# Tmem109 (Voltage-gated monoatomic cation channel TMEM109) in Rattus norvegicus

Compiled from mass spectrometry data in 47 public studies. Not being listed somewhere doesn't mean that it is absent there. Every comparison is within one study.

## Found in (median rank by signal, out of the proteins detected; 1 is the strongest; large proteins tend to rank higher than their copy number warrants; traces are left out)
- lung	rank 260 of 5100 (3 studies, 250 to 890)
- cerebral cortex	rank 460 of 3900 (1 study)
- glomerulus	rank 610 of 6200 (1 study)
- skeletal muscle	rank 400 of 2600 (2 studies, 220 to 580)
- INS-1E cells	rank 630 of 6300 (2 studies, 330 to 930)
- INS-1 832/13 cells	rank 450 of 3200 (1 study)
- muscle	rank 350 of 1400 (1 study)
- NR8383 cells	rank 740 of 6000 (1 study)
- atrial cardiomyocytes	rank 670 of 4400 (1 study)
- tibialis anterior muscle	rank 270 of 640 (1 study)
- heart	rank 850 of 4200 (7 studies, 400 to 1800)
- kidney tubules	rank 1200 of 5900 (1 study)
- R28 cells	rank 1100 of 4200 (1 study)
- submandibular gland	rank 1200 of 4700 (1 study)
- spleen	rank 890 of 2600 (1 study)
- INS-1 cells	rank 1300 of 5000 (1 study)
- testis	rank 1000 of 3000 (2 studies, 500 to 1600)
- bone marrow mesenchymal stromal cells	rank 1700 of 7300 (1 study)
- left atrium	rank 1700 of 5600 (1 study)
- kidney	rank 1500 of 4000 (6 studies, 920 to 3000)
- right atrium	rank 1800 of 5700 (1 study)
- left ventricle	rank 1900 of 5400 (1 study)
- liver	rank 1300 of 2600 (7 studies, 930 to 2500)
- heart left ventricle	rank 1600 of 3400 (3 studies, 540 to 2200)
- brain	rank 1600 of 2800 (5 studies, 1200 to 3000)
- spinal cord	rank 2100 of 4900 (3 studies, 480 to 3800)
- right ventricle	rank 2200 of 5300 (1 study)
- hippocampus	rank 2800 of 8000 (3 studies, 1900 to 4200)
- cardiomyocytes	rank 2200 of 4700 (2 studies, 740 to 3700)
- frontal cortex	rank 2400 of 4800 (1 study)
- RCS cells	rank 2000 of 3400 (1 study)
- lateral septum	rank 2200 of 3800 (1 study)
- cortical neurons	rank 2600 of 4700 (1 study)
- oligodendrocyte precursor cells	rank 2300 of 3400 (1 study)

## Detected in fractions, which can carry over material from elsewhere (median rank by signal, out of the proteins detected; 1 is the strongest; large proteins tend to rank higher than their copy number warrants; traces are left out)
- INS-1E cells, membranes	rank 320 of 9300 (1 study)
- L6 myoblasts, membranes	rank 350 of 6200 (1 study)
- INS-1E cells, nucleus	rank 1200 of 9300 (1 study)

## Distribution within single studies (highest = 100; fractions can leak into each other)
- skeletal muscle 100, lung 62, heart 22, spleen 11, down to testis 4
- skeletal muscle 100, lung 58, kidney 12, testis 6
- fractions of INS-1E cells: membranes 100, whole 87, nucleus 29, cytoplasm 1

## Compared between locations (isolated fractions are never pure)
- cytoplasm vs total lysate — Rattus norvegicus INS-1E cells — 160× lower (n=3)
- nucleus vs total lysate — Rattus norvegicus INS-1E cells — 3.2× lower (n=3)
- kidney vs lung — Rattus norvegicus — 8.3× lower (n=8, technical repeats)
- lung vs kidney — Rattus norvegicus — 4.6× higher (n=4)
- skeletal muscle vs liver, both fresh frozen — Rattus norvegicus — 8× higher (n=4)
- skeletal muscle vs heart — Rattus norvegicus — 5.5× higher (n=8, technical repeats)
- leg muscle vs kidney — Rattus norvegicus — 9.5× higher (n=4)

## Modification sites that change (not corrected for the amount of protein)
- S239 phosphorylation (Q6AYQ4): thapsigargin vs untreated — differentiated rat L6 myotubes — 5.3× higher (n=4)